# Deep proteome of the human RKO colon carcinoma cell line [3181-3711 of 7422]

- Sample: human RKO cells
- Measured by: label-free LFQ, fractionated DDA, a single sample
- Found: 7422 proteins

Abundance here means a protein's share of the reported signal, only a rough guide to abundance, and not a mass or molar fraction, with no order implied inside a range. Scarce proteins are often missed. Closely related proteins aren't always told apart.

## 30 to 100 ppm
Tyrosine-protein kinase ABL1 (ABL1); BRISC complex subunit Abraxas 2 (ABRAXAS2); Activator of basal transcription 1 (ABT1); Peroxisomal acyl-coenzyme A oxidase 3 (ACOX3); RNA demethylase ALKBH5 (ALKBH5); Argininosuccinate lyase (ASL); Ubiquitin-like modifier-activating enzyme ATG7 (ATG7); Sodium/potassium-transporting ATPase subunit beta-1 (ATP1B1); Peptidyl-prolyl cis-trans isomerase (B4DN80); Calpain-2 catalytic subunit (CAPN2); Girdin (CCDC88A); Chromodomain-helicase-DNA-binding protein 8 (CHD8); Charged multivesicular body protein 7 (CHMP7); Copper homeostasis protein cutC homolog (CUTC); Diacylglycerol O-acyltransferase 1 (DGAT1); Dynamin-binding protein (DNMBP); Protein ecdysoneless homolog (ECD); E1A-binding protein p400 (EP400); GTPase Era, mitochondrial (ERAL1); FERM domain-containing protein 4A (FRMD4A).
GA-binding protein alpha chain (GABPA); Golgi to ER traffic protein 4 homolog (GET4); Beta-adrenergic receptor kinase 1 (GRK2); 2-hydroxyacyl-CoA lyase 1 (HACL1); 5'-deoxynucleotidase HDDC2 (HDDC2); Inner centromere protein (INCENP); Probable E3 ubiquitin-protein ligase IRF2BPL (IRF2BPL); Inositol-tetrakisphosphate 1-kinase (ITPK1); Leucine zipper transcription factor-like protein 1 (LZTFL1); Lysosomal alpha-mannosidase (MAN2B1); Malonyl-CoA-acyl carrier protein transacylase, mitochondrial (MCAT); Protein MIX23 (MIX23); DNA-3-methyladenine glycosylase (MPG); Large ribosomal subunit protein mL41 (MRPL41); Large ribosomal subunit protein bL9m (MRPL9); Small ribosomal subunit protein uS12m (MRPS12); ATP synthase F(0) complex subunit 8 (MT-ATP8); 5-formyltetrahydrofolate cyclo-ligase (MTHFS); Myosin light chain kinase, smooth muscle (MYLK); NADH dehydrogenase [ubiquinone] 1 beta subcomplex subunit 3 (NDUFB3).
NADH dehydrogenase [ubiquinone] 1 beta subcomplex subunit 5, mitochondrial (NDUFB5); Nipped-B-like protein (NIPBL); Pyruvate carboxylase, mitochondrial (PC); Pre-mRNA cleavage complex 2 protein Pcf11 (PCF11); Serine/threonine-protein kinase PLK1 (PLK1); Partner of Y14 and mago (PYM1); Glutamine and serine-rich protein 1 (QSER1); Serine/threonine-protein kinase RIO1 (RIOK1); Ribosomal RNA-processing protein 8 (RRP8); Lysosome membrane protein 2 (SCARB2); Splicing regulator SDE2 (SDE2); SUZ RNA-binding domain-containing (SZRD1); Transcription initiation factor TFIID subunit 6 (TAF6); Antigen peptide transporter 1 (TAP1); Mitochondrial import inner membrane translocase subunit Tim21 (TIMM21); Mitochondrial import inner membrane translocase subunit Tim23 (TIMM23/TIMM23B); Mitochondrial import inner membrane translocase subunit Tim9 (TIMM9); Transmembrane and ubiquitin-like domain-containing protein 1 (TMUB1); Gamma-tubulin complex component 4 (TUBGCP4); Pre-mRNA-splicing regulator WTAP (WTAP).
Zinc finger CCHC domain-containing protein 8 (ZCCHC8); Zinc fingers and homeoboxes protein 1 (ZHX1); Zinc finger protein 512 (ZNF512); Zinc finger protein 672 (ZNF672); Zinc finger HIT domain-containing protein 2 (ZNHIT2); Zinc finger ZZ-type and EF-hand domain-containing protein 1 (ZZEF1).

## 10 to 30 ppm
ATP-binding cassette sub-family B member 10, mitochondrial (ABCB10); Lysophosphatidylserine lipase ABHD12 (ABHD12); Active breakpoint cluster region-related protein (ABR); Acyl-CoA-binding domain-containing protein 5 (ACBD5); Acetyl-coenzyme A synthetase, cytoplasmic (ACSS2); Beta-actin-like protein 2 (ACTBL2); Adhesion G protein-coupled receptor E5 (ADGRE5); ATPase family gene 2 protein homolog B (AFG2B); Allograft inflammatory factor 1-like (AIF1L); A-kinase anchor protein 9 (AKAP9); Proline-rich AKT1 substrate 1 (AKT1S1); non-specific serine/threonine protein kinase (AKT2); CD166 antigen (ALCAM); E3 ubiquitin-protein ligase AMFR (AMFR); Ankyrin repeat and MYND domain-containing protein 2 (ANKMY2); Ankyrin repeat domain-containing protein 50 (ANKRD50); Ankyrin repeat and SAM domain-containing protein 1A (ANKS1A); tRNA endonuclease ANKZF1 (ANKZF1); MICOS complex subunit MIC26 (APOO); ADP-ribosylation factor 6 (ARF6); Arginase-2, mitochondrial (ARG2); Rho GTPase-activating protein 12 (ARHGAP12); Rho guanine nucleotide exchange factor 12 (ARHGEF12); Rho guanine nucleotide exchange factor 5 (ARHGEF5); ADP-ribosylation factor-like protein 6-interacting protein 4 (ARL6IP4); Armadillo repeat-containing protein 10 (ARMC10); Actin-related protein 2/3 complex subunit 1A (ARPC1A); ceramidase (ASAH1); Arf-GAP with SH3 domain, ANK repeat and PH domain-containing protein 1 (ASAP1).
Activating signal cointegrator 1 complex subunit 2 (ASCC2); Histone chaperone ASF1A (ASF1A); Histone chaperone ASF1B (ASF1B); Cysteine protease ATG4B (ATG4B); Autophagy protein 5 (ATG5); Calcium-transporting ATPase type 2C member 1 (ATP2C1); Renin receptor (ATP6AP2); Serine/threonine-protein kinase ATR (ATR); Transcriptional regulator ATRX (ATRX); 5-azacytidine induced 1 (AZI1); glutaminase (B3KM58); BRISC and BRCA1-A complex member 1 (BABAM1); BAR/IMD domain-containing adapter protein 2-like 1 (BAIAP2L1); Bcl-2 homologous antagonist/killer (BAK1); B-cell receptor-associated protein 29 (BCAP29); Breast cancer anti-estrogen resistance protein 1 (BCAR1); Vesicle transport protein SEC20 (BNIP1); Protein C10 (C12orf57); UPF0690 protein C1orf52 (C1orf52); UPF0489 protein C5orf22 (C5orf22); UPF0598 protein C8orf82 (C8orf82); Calcium/calmodulin-dependent protein kinase type II subunit delta (CAMK2D); calcium/calmodulin-dependent protein kinase (CAMK2G); Calmodulin-regulated spectrin-associated protein 3 (CAMSAP3); Adenylyl cyclase-associated protein 2 (CAP2); Caspase-6 (CASP6); Caveolin-1 (CAV1); E3 ubiquitin-protein ligase CBL-B (CBLB); Chromobox protein homolog 8 (CBX8).
Coiled-coil domain-containing protein 178 (CCDC178); Coiled-coil domain-containing protein 9B (CCDC9B); Cyclin-H (CCNH); Sororin (CDCA5); Mitochondrial tRNA methylthiotransferase CDK5RAP1 (CDK5RAP1); Phosphatidate cytidylyltransferase 2 (CDS2); Chromodomain Y-like protein (CDYL); Centromere protein V (CENPV); Centrosomal protein 43 (CEP43); Centrin-2 (CETN2); Cilia- and flagella-associated protein 298 (CFAP298); Craniofacial development protein 1 (CFDP1); CGG triplet repeat-binding protein 1 (CGGBP1); Glutathione-specific gamma-glutamylcyclotransferase 2 (CHAC2); Chromatin assembly factor 1 subunit B (CHAF1B); Chromodomain-helicase-DNA-binding protein 3 (CHD3); Serine/threonine-protein kinase Chk1 (CHEK1); Charged multivesicular body protein 3 (CHMP3); Chromatin accessibility complex protein 1 (CHRAC1); Chromatin target of PRMT1 protein (CHTOP); Cyclin-dependent kinases regulatory subunit 1 (CKS1B); H(+)/Cl(-) exchange transporter 7 (CLCN7); Cap-specific mRNA (nucleoside-2'-O-)-methyltransferase 1 (CMTR1); Cap-specific mRNA (nucleoside-2'-O-)-methyltransferase 2 (CMTR2); CCR4-NOT transcription complex subunit 7 (CNOT7); CCR4-NOT transcription complex subunit 9 (CNOT9); Contactin-associated protein 1 (CNTNAP1); Cytochrome c oxidase assembly factor 4 homolog, mitochondrial (COA4); Conserved oligomeric Golgi complex subunit 1 (COG1).
Conserved oligomeric Golgi complex subunit 3 (COG3); Conserved oligomeric Golgi complex subunit 7 (COG7); Polycomb complex protein BMI-1 (COMMD3-BMI1); 2-methoxy-6-polyprenyl-1,4-benzoquinol methylase, mitochondrial (COQ5); Ubiquinone biosynthesis protein COQ9, mitochondrial (COQ9); Cytochrome c oxidase subunit 7A2-like, mitochondrial (COX7A2L); Cleavage and polyadenylation specificity factor subunit 4 (CPSF4); Cysteine-rich protein 2 (CRIP2); CTD small phosphatase-like protein 2 (CTDSPL2); Cystathionine gamma-lyase (CTH); CTP synthase 2 (CTPS2); Cytoplasmic tRNA 2-thiolation protein 1 (CTU1); Cytoplasmic tRNA 2-thiolation protein 2 (CTU2); Protein CUSTOS (CUSTOS); non-specific serine/threonine protein kinase (D7RF68); Dynactin subunit 6 (DCTN6); DCN1-like protein 1 (DCUN1D1); DNA damage-binding protein 2 (DDB2); Discoidin domain-containing receptor 2 (DDR2); Probable ATP-dependent RNA helicase DDX28 (DDX28); ATP-dependent RNA helicase DDX55 (DDX55); DENN domain-containing protein 4C (DENND4C); 7-dehydrocholesterol reductase (DHCR7); ATP-dependent RNA helicase DHX33 (DHX33); DnaJ homolog subfamily B member 2 (DNAJB2); DnaJ heat shock protein family (Hsp40) member B6 (DNAJB6); DnaJ homolog subfamily C member 11 (DNAJC11); DnaJ homolog subfamily C member 17 (DNAJC17); 5-hydroxymethyl-dUMP N-hydrolase (DNPH1).
Dihydropyrimidinase-related protein 5 (DPYSL5); tRNA-dihydrouridine(20) synthase [NAD(P)+]-like (DUS2); Segment polarity protein dishevelled homolog DVL-2 (DVL2); Elongation factor 1-alpha 2 (EEF1A2); Histone-lysine N-methyltransferase EHMT2 (EHMT2); Eukaryotic translation initiation factor 2D (EIF2D); ETS-related transcription factor Elf-1 (ELF1); RNA polymerase II elongation factor ELL (ELL); Engulfment and cell motility protein 2 (ELMO2); ER membrane protein complex subunit 3 (EMC3); Endoplasmic reticulum membrane protein complex subunit 7 (EMC7); Transcription and mRNA export factor ENY2 (ENY2); Epidermal growth factor receptor kinase substrate 8-like protein 2 (EPS8L2); Endoplasmic reticulum-Golgi intermediate compartment protein 2 (ERGIC2); Erlin-1 (ERLIN1); Electron transfer flavoprotein-ubiquinone oxidoreductase, mitochondrial (ETFDH); Exocyst complex component 6 (EXOC6); Protein NOXP20 (FAM114A1); Protein FAM118B (FAM118B); F-box/LRR-repeat protein 6 (FBXL6); F-box only protein 11 (FBXO11); F-box only protein 30 (FBXO30); Fermitin family homolog 2 (FERMT2); Four and a half LIM domains protein 3 (FHL3); Acidic fibroblast growth factor intracellular-binding protein (FIBP); Protein farnesyltransferase/geranylgeranyltransferase type-1 subunit alpha (FNTA); FAD-dependent oxidoreductase domain-containing protein 1 (FOXRED1); Alpha-ketoglutarate-dependent dioxygenase FTO (FTO); FYVE and coiled-coil domain-containing protein 1 (FYCO1).
Frizzled-6 (FZD6); Gamma-aminobutyric acid receptor-associated protein-like 2 (GABARAPL2); N-acetylgalactosamine kinase (GALK2); Polypeptide N-acetylgalactosaminyltransferase 2 (GALNT2); Polypeptide N-acetylgalactosaminyltransferase 6 (GALNT6); glyceraldehyde-3-phosphate dehydrogenase (phosphorylating) (GAPD); Glutamyl-tRNA(Gln) amidotransferase subunit B, mitochondrial (GATB); 2-amino-3-ketobutyrate coenzyme A ligase, mitochondrial (GCAT); GRIP and coiled-coil domain-containing protein 1 (GCC1); Gem-associated protein 6 (GEMIN6); ADP-ribosylation factor-binding protein GGA1 (GGA1); DNA replication complex GINS protein PSF1 (GINS1); DNA replication complex GINS protein PSF2 (GINS2); DNA replication complex GINS protein PSF3 (GINS3); GIT ArfGAP 2 (GIT2); Cytokine-like nuclear factor N-PAC (GLYR1); GEM-interacting protein (GMIP); GMP reductase 2 (GMPR2); Golgin subfamily A member 1 (GOLGA1); Golgi SNAP receptor complex member 1 (GOSR1); Glycerophosphocholine phosphodiesterase GPCPD1 (GPCPD1); Gasdermin-D (GSDMD); Glycogen synthase kinase-3 alpha (GSK3A); General transcription factor IIH subunit 1 (GTF2H1); General transcription factor IIH subunit 2 (GTF2H2/GTF2H2C); Very-long-chain (3R)-3-hydroxyacyl-CoA dehydratase 2 (HACD2); HAUS augmin-like complex subunit 1 (HAUS1); Histone deacetylase 7 (HDAC7); HEAT repeat-containing protein 3 (HEATR3).
Probable helicase with zinc finger domain (HELZ); Probable E3 ubiquitin-protein ligase HERC1 (HERC1); 3-hydroxyisobutyrate dehydrogenase, mitochondrial (HIBADH); Adenosine 5'-monophosphoramidase HINT2 (HINT2); HIRA-interacting protein 3 (HIRIP3); Abasic site processing protein HMCES (HMCES); BLOC-2 complex member HPS6 (HPS6); Heparan sulfate 2-O-sulfotransferase 1 (HS2ST1); Inactive hydroxysteroid dehydrogenase-like protein 1 (HSDL1); Interferon-induced protein with tetratricopeptide repeats 5 (IFIT5); Inhibitor of nuclear factor kappa-B kinase subunit beta (IKBKB); NF-kappa-B essential modulator (IKBKG); Interleukin-17 receptor A (IL17RA); Integrator complex subunit 9 (INTS9); Iron-sulfur cluster assembly enzyme ISCU (ISCU); Integrin alpha-5 (ITGA5); Katanin p60 ATPase-containing subunit A1 (KATNA1); Alpha-ketoglutarate dehydrogenase component 4 (KGD4); Uncharacterized protein KIAA1671 (KIAA1671); Uncharacterized protein KIAA2013 (KIAA2013); Kinesin-like protein KIF14 (KIF14); Kinesin-like protein KIF15 (KIF15); Kinesin-like protein KIF3A (KIF3A); Histone-lysine N-methyltransferase 2C (KMT2C); Glutathione S-transferase LANCL1 (LANCL1); LanC-like protein 2 (LANCL2); LEM domain-containing protein 2 (LEMD2); Galectin-8 (LGALS8); DNA ligase 4 (LIG4).
LIM and senescent cell antigen-like-containing domain protein 1 (LIMS1); Phosphatidate phosphatase LPIN1 (LPIN1); Leucine-rich repeat protein 1 (LRR1); U6 snRNA-associated Sm-like protein LSm1 (LSM1); Lipolysis-stimulated lipoprotein receptor (LSR); Latexin (LXN); Non-specific protein-tyrosine kinase (LYN); Lysophospholipase-like protein 1 (LYPLAL1); m-AAA protease-interacting protein 1, mitochondrial (MAIP1); Endoplasmic reticulum mannosyl-oligosaccharide 1,2-alpha-mannosidase (MAN1B1); Dual specificity mitogen-activated protein kinase kinase 4 (MAP2K4); Microtubule-associated protein 9 (MAP9); Mitogen-activated protein kinase 13 (MAPK13); MAPK-interacting and spindle-stabilizing protein-like (MAPK1IP1L); MAP/microtubule affinity-regulating kinase 3 (MARK3); Microtubule-associated serine/threonine-protein kinase 4 (MAST4); Methyl-CpG-binding domain protein 3 (MBD3); Methylcrotonoyl-CoA carboxylase subunit alpha, mitochondrial (MCCC1); Germinal-center associated nuclear protein (MCM3AP); Mapk-regulated corepressor-interacting protein 1 (MCRIP1); MTOR-associated protein MEAK7 (MEAK7); Mediator of RNA polymerase II transcription subunit 12 (MED12); Mediator of RNA polymerase II transcription subunit 14 (MED14); Mediator of RNA polymerase II transcription subunit 23 (MED23); Mediator of RNA polymerase II transcription subunit 8 (MED8); Mitochondrial fission factor (MFF); Alpha-1,6-mannosyl-glycoprotein 2-beta-N-acetylglucosaminyltransferase (MGAT2); Melanoma inhibitory activity protein 2 (MIA2); [F-actin]-monooxygenase MICAL1 (MICAL1).
[F-actin]-monooxygenase MICAL3 (MICAL3); GATOR2 complex protein MIOS (MIOS); E3 ubiquitin-protein ligase makorin-2 (MKRN2); Protein ENL (MLLT1); Adenylyltransferase and sulfurtransferase MOCS3 (MOCS3); Myelin protein zero-like protein 1 (MPZL1); rRNA methyltransferase 3, mitochondrial (MRM3); Large ribosomal subunit protein uL1m (MRPL1); Large ribosomal subunit protein uL14m (MRPL14); Large ribosomal subunit protein bL20m (MRPL20); Large ribosomal subunit protein mL48 (MRPL48); Large ribosomal subunit protein mL62 (MRPL58); Small ribosomal subunit protein uS14m (MRPS14); Small ribosomal subunit protein uS15m (MRPS15); RNA-binding protein Musashi homolog 2 (MSI2); Cytochrome c oxidase subunit 1 (MT-CO1); NADH-ubiquinone oxidoreductase chain 5 (MT-ND5); Myotubularin-related protein 12 (MTMR12); Methionine synthase (MTR); Methionine synthase reductase (MTRR); Mevalonate kinase (MVK); E3 ubiquitin-protein ligase MYCBP2 (MYCBP2); N-alpha-acetyltransferase 20 (NAA20); N-alpha-acetyltransferase 35, NatC auxiliary subunit (NAA35); NAD kinase 2, mitochondrial (NADK2); SH2/SH3 adapter protein NCK1 (NCK1); Nucleoporin NDC1 (NDC1); Kinetochore protein NDC80 homolog (NDC80); Nuclear distribution protein nudE homolog 1 (NDE1).
NADH dehydrogenase [ubiquinone] 1 alpha subcomplex subunit 3 (NDUFA3); NADH dehydrogenase [ubiquinone] 1 alpha subcomplex subunit 7 (NDUFA7); NADH dehydrogenase [ubiquinone] iron-sulfur protein 7, mitochondrial (NDUFS7); Adaptin ear-binding coat-associated protein 1 (NECAP1); Adaptin ear-binding coat-associated protein 2 (NECAP2); E3 ubiquitin-protein ligase NEDD4-like (NEDD4L); NFATC2-interacting protein (NFATC2IP); NFU1 iron-sulfur cluster scaffold homolog, mitochondrial (NFU1); Nucleoside diphosphate kinase homolog 7 (NME7); H/ACA ribonucleoprotein complex subunit 3 (NOP10); Histone-lysine N-methyltransferase NSD2 (NSD2); Histone-lysine N-methyltransferase NSD3 (NSD3); Nuclear speckle splicing regulatory protein 1 (NSRP1); 5-cytosine rRNA methyltransferase NSUN4 (NSUN4); Cytosolic purine 5'-nucleotidase (NT5C2); Cytosolic Fe-S cluster assembly factor NUBP1 (NUBP1); Cytosolic Fe-S cluster assembly factor NUBP2 (NUBP2); NudC domain-containing protein 3 (NUDCD3); Diphosphoinositol polyphosphate phosphohydrolase 2 (NUDT4); Protein numb homolog (NUMB); Protein odr-4 homolog (ODR4); Origin recognition complex subunit 5 (ORC5); Oxysterol-binding protein-related protein 11 (OSBPL11); Oligosaccharyltransferase complex subunit OSTC (OSTC); 3-oxoacyl-[acyl-carrier-protein] synthase, mitochondrial (OXSM); Phosphofurin acidic cluster sorting protein 1 (PACS1); Paladin (PALD1); Polycomb group RING finger protein 6 (PCGF6); PCI domain-containing protein 2 (PCID2).
Programmed cell death protein 2-like (PDCD2L); Peroxisomal membrane protein PEX14 (PEX14); Phosphorylase b kinase regulatory subunit alpha, skeletal muscle isoform (PHKA1); Peptidyl-prolyl cis-trans isomerase NIMA-interacting 4 (PIN4); Phosphatidylinositol 4-phosphate 5-kinase type-1 alpha (PIP5K1A); Phosphatidylserine decarboxylase proenzyme, mitochondrial (PISD); Polycystin-1 (PKD1); Pyruvate kinase PKLR (PKLR); Urokinase plasminogen activator surface receptor (PLAUR); Putative phospholipase B-like 2 (PLBD2); Plexin-A2 (PLXNA2); DNA polymerase epsilon subunit 4 (POLE4); DNA-directed RNA polymerase I subunit RPA49 (POLR1E); DNA-directed RNA polymerase I subunit RPA34 (POLR1G); DNA-directed RNA polymerase II subunit RPB7 (POLR2G); DNA-directed RNA polymerases I, II, and III subunit RPABC4 (POLR2K); Ribonuclease P protein subunit p20 (POP7); Periphilin 1 (PPHLN1); Inositol hexakisphosphate and diphosphoinositol-pentakisphosphate kinase 2 (PPIP5K2); Neurabin-1 (PPP1R9A); Protein regulator of cytokinesis 1 (PRC1); Protein arginine N-methyltransferase 7 (PRMT7); Phosphoribosyl pyrophosphate synthase-associated protein 1 (PRPSAP1); Protein PRRC2B (PRRC2B); Phosphoribosyltransferase domain-containing protein 1 (PRTFDC1); Pseudouridine-5'-phosphatase (PUDP); Transcriptional regulator protein Pur-beta (PURB); Pseudouridylate synthase PUS7L (PUS7L); R3H domain-containing protein 1 (R3HDM1).
Rab GTPase-binding effector protein 1 (RABEP1); Ran-binding protein 9 (RANBP9); Ras-related protein Rap-2c (RAP2C); Retinoblastoma-binding protein 5 (RBBP5); RNA-binding protein 5 (RBM5); RAB11-binding protein RELCH (RELCH); DNA-binding protein REPIN1 (REPIN1); All-trans-retinol 13,14-reductase (RETSAT); Mitochondrial Rho GTPase (RHOT1); E3 ubiquitin-protein ligase RNF126 (RNF126); E3 ubiquitin-protein ligase RNF25 (RNF25); E3 ubiquitin-protein ligase RNF31 (RNF31); E3 ubiquitin-protein ligase RNF6 (RNF6); mRNA-capping enzyme (RNGTT); Ribulose-phosphate 3-epimerase (RPE); Ribosome production factor 1 (RPF1); Ribonuclease P protein subunit p25 (RPP25); Ribonuclease P protein subunit p30 (RPP30); Ribonuclease P protein subunit p40 (RPP40); Ribosomal protein S6 kinase alpha-4 (RPS6KA4); Ras-related protein R-Ras2 (RRAS2); Probable ribosome biogenesis protein RLP24 (RSL24D1); Reticulon-1 (RTN1); RWD domain-containing protein 1 (RWDD1); Histone deacetylase complex subunit SAP130 (SAP130); Suppressor APC domain-containing protein 2 (SAPCD2); Selenocysteine lyase (SCLY); Succinate dehydrogenase cytochrome b560 subunit, mitochondrial (SDHC); Signal peptidase complex catalytic subunit SEC11A (SEC11A).
Septin-6 (SEPTIN6); Small EDRK-rich factor 2 (SERF2); Histone-lysine N-methyltransferase SETD2 (SETD2); Sphingosine-1-phosphate lyase 1 (SGPL1); Leucine-rich repeat protein SHOC-2 (SHOC2); Sedoheptulokinase (SHPK); SLAIN motif-containing protein 2 (SLAIN2); Long-chain fatty acid transport protein 2 (SLC27A2); Zinc transporter SLC39A7 (SLC39A7); Anion exchange protein (SLC4A7); Sodium-dependent multivitamin transporter (SLC5A6); Schlafen family member 5 (SLFN5); Sarcolemmal membrane-associated protein (SLMAP); Mothers against decapentaplegic homolog 4 (SMAD4); Small acidic protein (SMAP); SWI/SNF-related matrix-associated actin-dependent regulator of chromatin subfamily B member 1 (SMARCB1); Nonsense-mediated mRNA decay factor SMG9 (SMG9); Small integral membrane protein 12 (SMIM12); Synaptosomal-associated protein 29 (SNAP29); snRNA-activating protein complex subunit 1 (SNAPC1); SNARE-associated protein Snapin (SNAPIN); Snurportin-1 (SNUPN); Sorting nexin-8 (SNX8); Son of sevenless homolog 1 (SOS1); Sperm-associated antigen 7 (SPAG7); Kinetochore protein Spc24 (SPC24); Signal peptidase complex subunit 3 (SPCS3); Cytospin-A (SPECC1L); Maspardin (SPG21).
SPRY domain-containing protein 4 (SPRYD4); Squalene monooxygenase (SQLE); SLIT-ROBO Rho GTPase-activating protein 2 (SRGAP2); Signal recognition particle 19 kDa protein (SRP19); Translocon-associated protein subunit gamma (SSR3); alpha-N-acetylneuraminyl-2,3-beta-galactosyl-1,3-N-acetylgalactosaminide6-alpha-sialyltransferase (ST6GALNAC4); Signal transducing adapter molecule 2 (STAM2); Syntaxin-3 (STX3); Syntaxin-5 (STX5); SURP and G-patch domain-containing protein 1 (SUGP1); Surfeit locus protein 2 (SURF2); Synaptojanin-2-binding protein (SYNJ2BP); Synergin gamma (SYNRG); Transforming acidic coiled-coil containing protein 2 (TACC2); Transcription initiation factor TFIID subunit 4 (TAF4); Transcription initiation factor TFIID subunit 5 (TAF5); TAF6-like RNA polymerase II p300/CBP-associated factor-associated factor 65 kDa subunit 6L (TAF6L); Serine/threonine-protein kinase TAO1 (TAOK1); Antigen peptide transporter 2 (TAP2); Tapasin (TAPBP); RISC-loading complex subunit TARBP2 (TARBP2); Tax1-binding protein 3 (TAX1BP3); TBC1 domain family member 10B (TBC1D10B); TBC1 domain family member 24 (TBC1D24); Tubulin-specific chaperone E (TBCE); Transcription elongation factor A protein-like 4 (TCEAL4); Transcription factor 20 (TCF20); V-type proton ATPase 116 kDa subunit a 3 (TCIRG1); Testin (TES).
Calcineurin B homologous protein 3 (TESC); Trimethylguanosine synthase (TGS1); Protein THEM6 (THEM6); Probable tRNA(His) guanylyltransferase (THG1L); Cytotoxic granule associated RNA binding protein TIA1 (TIA1); Mitochondrial import inner membrane translocase subunit Tim8 A (TIMM8A); Complex I assembly factor TIMMDC1, mitochondrial (TIMMDC1); Transducin-like enhancer protein 3 (TLE3); Transmembrane emp24 domain-containing protein 4 (TMED4); Transmembrane protein 102 (TMEM102); Putative divalent cation/proton antiporter TMEM165 (TMEM165); Transmembrane protein 201 (TMEM201); Transmembrane protein 245 (TMEM245); Transmembrane protein 263 (TMEM263); Proton-transporting V-type ATPase complex assembly regulator TMEM9 (TMEM9); Thiol S-methyltransferase TMT1B (TMT1B); Thioredoxin-related transmembrane protein 2 (TMX2); TOM1-like protein 1 (TOM1L1); Apoptosis-stimulating of p53 protein 2 (TP53BP2); Quinone oxidoreductase PIG3 (TP53I3); TRAF-type zinc finger domain-containing protein 1 (TRAFD1); Trafficking protein particle complex subunit 4 (TRAPPC4); Activating signal cointegrator 1 (TRIP4); tRNA (uracil-5-)-methyltransferase homolog A (TRMT2A); Tuberin (TSC2); Testis-specific Y-encoded-like protein 1 (TSPYL1); U5 small nuclear ribonucleoprotein TSSC4 (TSSC4); Tetratricopeptide repeat protein 27 (TTC27); Tetratricopeptide repeat protein 5 (TTC5).
Tetratricopeptide repeat protein 9C (TTC9C); TELO2-interacting protein 2 (TTI2); Ubiquitin-conjugating enzyme E2 E2 (UBE2E2); UBX domain-containing protein 6 (UBXN6); Ufm1-specific protease 2 (UFSP2); Protein unc-119 homolog B (UNC119B); Ubiquinol-cytochrome c reductase complex assembly factor 2 (UQCC2); Ubiquitin carboxyl-terminal hydrolase 3 (USP3); Valine--tRNA ligase, mitochondrial (VARS2); VPS11; Vacuolar protein sorting-associated protein 16 homolog (VPS16); Vacuolar protein-sorting-associated protein 25 (VPS25); Vacuolar protein sorting-associated protein 26B (VPS26B); Vacuolar protein sorting-associated protein 33B (VPS33B); Vacuolar protein sorting-associated protein 51 homolog (VPS51); Vacuolar protein sorting-associated protein 52 homolog (VPS52); Vacuolar protein sorting-associated protein 53 homolog (VPS53); WW domain-containing adapter protein with coiled-coil (WAC); WD repeat and coiled-coil-containing protein (WDCP); WD repeat-containing protein 26 (WDR26); AN1-type zinc finger protein 1 (ZFAND1); E3 ubiquitin-protein ligase ZFP91 (ZFP91); Zinc finger FYVE domain-containing protein 16 (ZFYVE16); MYND-type zinc finger-containing chromatin reader ZMYND8 (ZMYND8); Zinc finger protein 148 (ZNF148); Zinc finger protein 574 (ZNF574); Zinc finger protein 579 (ZNF579); Zinc finger protein 593 (ZNF593); Zinc finger protein 787 (ZNF787).
NFX1-type zinc finger-containing protein 1 (ZNFX1).